# rab27b, small monomeric GTPase in Danio rerio

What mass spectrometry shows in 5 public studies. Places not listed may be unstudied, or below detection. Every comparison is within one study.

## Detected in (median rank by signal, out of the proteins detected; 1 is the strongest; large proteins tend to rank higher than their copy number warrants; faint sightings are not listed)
• eye [#980 of 2700 (1 study)]
• larva [#1500 of 6000 (1 study)]
• atrium [#3200 of 5300 (1 study)]
• PAC2 cells [#3600 of 6400 (1 study)]
• embryo [#5200 of 7700 (1 study)]

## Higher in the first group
• day 18 (early stationary phase) vs day 7 (mid-exponential phase), in zebrafish PAC2 embryonic cell line cultured cells: 2× (n=3)